## Ctr9 (Ctr9, isoform A), Drosophila melanogaster

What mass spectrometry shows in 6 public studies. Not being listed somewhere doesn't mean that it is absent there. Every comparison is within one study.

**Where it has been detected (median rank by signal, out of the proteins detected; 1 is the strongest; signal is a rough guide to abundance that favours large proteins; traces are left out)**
- larva  rank 3200 of 5000 (1 study)
- head  rank 3600 of 5800 (2 studies, 3500 to 3600)
- prepupa  rank 4100 of 6900 (1 study)

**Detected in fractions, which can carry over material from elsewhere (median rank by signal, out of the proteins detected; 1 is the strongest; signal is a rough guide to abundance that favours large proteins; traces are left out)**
- L2-4 cells, final pellet  rank 500 of 3300 (1 study)

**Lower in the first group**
- P. entomophila infection (16 h) vs uninfected [dissected guts of adult female Drosophila melanogaster]: 1.6x (n=5)

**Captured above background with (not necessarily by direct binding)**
- anti-RPII215 IP vs control IgG IP, untreated cells [immunoprecipitates from Drosophila melanogaster S2 cells]: 2.1x (n=6)